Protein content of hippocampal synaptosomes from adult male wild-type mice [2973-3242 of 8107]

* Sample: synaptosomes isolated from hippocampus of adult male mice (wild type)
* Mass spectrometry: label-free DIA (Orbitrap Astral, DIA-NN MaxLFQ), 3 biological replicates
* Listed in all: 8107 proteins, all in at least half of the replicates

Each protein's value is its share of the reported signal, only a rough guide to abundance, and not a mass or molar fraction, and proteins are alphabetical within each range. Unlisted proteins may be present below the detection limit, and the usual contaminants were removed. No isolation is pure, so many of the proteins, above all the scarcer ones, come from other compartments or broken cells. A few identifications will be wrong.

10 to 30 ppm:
gene	known_location
Aacs	cytoplasm and cytosol
Aarsd1	cytoplasm
Acbd5	peroxisome
Ache	synapse and secreted
Acyp2	
Adcy3	cell membrane and cell projection
Adcy8	cell membrane and basolateral cell membrane
Adss1	cytoplasm and membrane
Agfg2	
Akap10	mitochondrion and membrane
Ankrd13a	cell membrane and late endosome
Ankrd17	cytoplasm and nucleus
Ankrd28	nucleus and nucleoplasm
Anp32b	nucleus
Ap1s1	Golgi and cytoplasmic vesicle membrane
Apeh	cytoplasm
Araf	
Arc	extracellular vesicle membrane and postsynaptic cell membrane
Arhgap35	cytoplasm and cytoskeleton
Arhgef9	cytoplasm and postsynaptic density
Atg13	cytoplasm and cytosol
Atg2b	preautophagosomal structure membrane and lipid droplet
Atg3	cytoplasm
Atpaf1	mitochondrion
B4galnt1	Golgi
Bax	mitochondrion and cytoplasm
Bckdhb	mitochondrion
Bin2	cytoplasm and cell projection
Bola1	mitochondrion
Bpnt2	Golgi
Brox	nucleus
Btbd8	cell projection and axon
C1ql3	secreted
C2cd4c	
C2cd5	cytoplasmic vesicle membrane and cytoplasm
Ca14	membrane
Carm1	nucleus and cytoplasm
Carmil2	cytoplasm and cytoskeleton
Cbarp	cytoplasmic vesicle and secretory vesicle
Cc2d1a	cytoplasm and nucleus
Ccdc22	endosome and cytoplasm
Cdc42ep4	endomembrane system and cytoplasm
Cerk	cytoplasm and cell membrane
Chmp4b	cytoplasm and cytosol
Cisd2	endoplasmic reticulum and mitochondrion
Clcn3	cytoplasmic vesicle and secretory vesicle membrane
Cldn10	cell junction and tight junction
Cldn12	cell junction and tight junction
Clic6	cytoplasm and cell membrane
Clstn1	postsynaptic cell membrane and endoplasmic reticulum
Cnot1	cytoplasm and p-body
Cnpy3	endoplasmic reticulum
Cntn6	cell membrane
Coa7	mitochondrion
Cox20	mitochondrion
Cryzl2	
Csnk1g3	cytoplasm
Ctps1	cytoplasm and cytosol
Cyth2	cell membrane and cytoplasm
Czib	
Dcps	cytoplasm and nucleus
Depdc5	lysosome and cytoplasm
Derl1	endoplasmic reticulum
Dgki	cell projection and axon
Dhrs7	endoplasmic reticulum
Dhx30	cytoplasm and mitochondrion
Dhx36	nucleus and cytoplasm
Diaph2	
Dnajc19	mitochondrion
Dnajc3	endoplasmic reticulum
Dpp7	lysosome and cytoplasmic vesicle
Drg1	nucleus and cytoplasm
Ebp	endoplasmic reticulum and nucleus
Ecsit	cytoplasm and nucleus
Eef1akmt1	cytoplasm
Eefsec	cytoplasm and nucleus
Eepd1	
Ehd4	early endosome membrane and recycling endosome membrane
Eif6	cytoplasm and nucleus
Elavl1	cytoplasm and nucleus
Eloa	nucleus
Elp2	cytoplasm and nucleus
Faim2	cell membrane and membrane raft
Fam114a2	
Fam120c	
Fam13c	
Fam241b	membrane
Fat3	membrane
Fbxl20	cytoplasm
Fbxo21	
Fgfr1op2	cytoplasm
Folh1	cell membrane
Frmd5	cell junction and adherens junction
Fuom	
Gabarap	cytoplasmic vesicle and autophagosome membrane
Gal3st3	Golgi
Gdpgp1	cytoplasm
Gemin5	nucleus and nucleoplasm
Gfra2	cell membrane
Glrx5	mitochondrion
Gmppb	cytoplasm
Golga7	Golgi
Gosr2	Golgi and endoplasmic reticulum
Gpc5	cell membrane and secreted
Grid1	postsynaptic cell membrane
Gyg1	cytoplasm and nucleus
Habp4	nucleus and cytoplasm
Hdac6	cytoplasm and cytoskeleton
Hectd3	cytoplasm and perinuclear region
Hnrnph2	nucleus and nucleoplasm
Hspa13	microsome and endoplasmic reticulum
Igsf11	cell membrane
Ilf2	nucleus and nucleolus
Impdh2	cytoplasm and nucleus
Inafm2	
Irgq	lysosome and cytoplasmic vesicle
Itgb1	cell membrane and cell projection
Itgb5	cell membrane
Jph1	cell membrane and endoplasmic reticulum
Jup	cell junction and adherens junction
Kcnj4	cell membrane and postsynaptic cell membrane
Kcnj9	membrane
Kif3b	cytoplasm and cytoskeleton
Krt18	nucleus and cytoplasm
Kyat3	
Lhpp	cytoplasm and nucleus
Lingo2	membrane
Lmbrd2	cell membrane
Lrrn1	membrane
Lsm14b	cytoplasm and cytoplasmic ribonucleoprotein granule
Lysmd1	
Macrod2	nucleus
Mark4	cytoplasm and cytoskeleton
Mast1	cell membrane and cytoplasm
Mindy2	
Mios	lysosome
Mmd2	Golgi
Mmgt1	endoplasmic reticulum and Golgi
Mrpl15	mitochondrion
Mrpl22	mitochondrion
Mrpl23	mitochondrion
Mrpl24	mitochondrion
Mrps27	cytoplasm and mitochondrion
Mrps5	mitochondrion
Naa15	cytoplasm and nucleus
Nans	cytoplasm
Nck1	cytoplasm and endoplasmic reticulum
Ndufaf5	mitochondrion
Nhsl2	
Nlrx1	mitochondrion
Nme3	mitochondrion and cytoplasm
Nol3	cytoplasm and mitochondrion
Nop56	nucleus and nucleolus
Nqo2	cytoplasm
Nrbp2	cytoplasm
Nsdhl	endoplasmic reticulum and lipid droplet
Nsmf	nucleus and cytoplasm
Nt5c2	cytoplasm and cytosol
Nucb1	Golgi and cytoplasm
Ocrl	cytoplasmic vesicle and phagosome membrane
Orai2	cell membrane
Os9	endoplasmic reticulum
Osbpl10	cytoplasm and cytoskeleton
Osbpl2	cytoplasm and cytosol
Otulin	cytoplasm
Oxa1l	mitochondrion
P33monox	cytoplasm
Paip1	cytoplasm
Pcyt1b	endoplasmic reticulum and cytoplasm
Pdcd5	
Pdcl3	cytoplasm and perinuclear region
Pde10a	cytoplasm and cytosol
Peak1	cytoplasm and cytoskeleton
Pfdn5	nucleus
Phaf1	cytoplasm and preautophagosomal structure
Phldb1	
Pick1	cytoplasm and perinuclear region
Pip5k1a	cell membrane and cytoplasm
Plaa	nucleus and cytoplasm
Plin3	lipid droplet and endosome membrane
Plrg1	nucleus
Pnpo	
Ppox	mitochondrion
Ppp2r5b	cytoplasm
Ppp4c	cytoplasm and nucleus
Ppp6r1	cytoplasm
Prickle1	nucleus and cytoplasm
Prkab2	
Prpf19	nucleus and nucleoplasm
Ptbp1	nucleus
Ptpre	cell membrane and cytoplasm
QNG1	
Rab30	membrane and Golgi
Rab9a	cell membrane and endoplasmic reticulum
Ralgapa1	cytoplasm and nucleus
Ranbp2	nucleus and nuclear pore complex
Rbm14	nucleus and nucleolus
Rdh11	endoplasmic reticulum
Reps1	membrane and clathrin-coated pit
Rexo2	mitochondrion and cytoplasm
Rgs10	cytoplasm and cytosol
Ric8a	cytoplasm and cell cortex
Rimoc1	cytoplasm and cytosol
Rlbp1	cytoplasm
Rmc1	lysosome and late endosome membrane
RO60	cytoplasm
Robo1	cell membrane and cell projection
Rraga	cytoplasm and nucleus
Rsu1	
Scrg1	secreted
Selenot	endoplasmic reticulum
Sema4d	cell membrane
Serpina1e	secreted
Sf1	nucleus
Sf3b6	nucleus
Skic2	nucleus and cytoplasm
Slc22a17	cell membrane and vacuole
Slc23a2	cell membrane
Slc25a29	mitochondrion
Slc27a1	cell membrane and mitochondrion
Slc39a7	endoplasmic reticulum and Golgi
Slitrk5	membrane
Smpd1	lysosome and lipid droplet
Snapin	membrane and cytoplasm
Snrpd3	cytoplasm and cytosol
Spcs1	endoplasmic reticulum
Spryd7	
Srp72	
Srsf1	cytoplasm and nucleus
Stx5	endoplasmic reticulum and Golgi
Supv3l1	nucleus and mitochondrion
Sypl1	cytoplasmic vesicle membrane and melanosome
Syt13	cytoplasmic vesicle membrane
Syt17	membrane
Tapt1	cytoplasm and cytoskeleton
Tesc	nucleus and cytoplasm
Timm8a1	mitochondrion
Timm8b	mitochondrion
Timmdc1	mitochondrion
Tmcc2	endoplasmic reticulum
Tmeff2	membrane
Tmem109	nucleus and endoplasmic reticulum
Tmem9b	lysosome and early endosome membrane
Tmt1a	
Tnfaip8l3	cytoplasm and cell membrane
Tnks1bp1	nucleus and cytoplasm
Tomm7	mitochondrion
Top3b	
Trappc1	Golgi and endoplasmic reticulum
Trappc4	postsynaptic cell membrane and Golgi
Ttc39c	
Txn2	mitochondrion
Txndc12	endoplasmic reticulum
U2af2	nucleus
Ube2j1	endoplasmic reticulum
Ube3a	cytoplasm and nucleus
Ubfd1	
Uchl5	cytoplasm and nucleus
Ufd1	nucleus and cytoplasm
Usp31	
Usp47	cytoplasm
Vamp7	cytoplasmic vesicle and secretory vesicle membrane
Vps35l	membrane and endosome
Vps8	
Xkr4	cell membrane
Xrn2	nucleus and nucleolus
Yif1b	endoplasmic reticulum and Golgi
Yme1l1	mitochondrion
Zc2hc1a	
Zfyve1	Golgi and endoplasmic reticulum